**Oryza sativa Os04g0620000 – Os04g0620000 protein [Q0JA19]**

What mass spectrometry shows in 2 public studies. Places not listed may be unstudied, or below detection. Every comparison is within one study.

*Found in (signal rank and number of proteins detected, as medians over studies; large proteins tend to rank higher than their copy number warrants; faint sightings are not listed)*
shoot [no. 2700 of 4300 (1 study)]
shoot (Oryza sativa with Rhizoctonia solani) [no. 2700 of 4300 (1 study)]
seedling [no. 2900 of 4200 (1 study)]